xseB, Exodeoxyribonuclease 7 small subunit, Pseudomonas aeruginosa [Q9HWY5]

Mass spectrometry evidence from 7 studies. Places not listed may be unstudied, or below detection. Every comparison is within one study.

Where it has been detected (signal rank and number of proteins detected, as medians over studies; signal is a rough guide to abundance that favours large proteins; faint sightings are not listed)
• cultured cells	no. 1200 of 2500 (6 studies, 880 to 2200)

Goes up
• 3 h vs 1 h of growth, in Pseudomonas aeruginosa PA14 liquid cultures: 2.7x (n=4)
• 6 h vs 1 h of growth, in Pseudomonas aeruginosa PA14 liquid cultures: 1.8x (n=4)

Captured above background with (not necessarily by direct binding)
• 100 µM D3 probe enrichment vs DMSO, in streptavidin enrichments of D3 probe-labelled proteins from Pseudomonas aeruginosa PAO1 cells: 3.1x (n=4)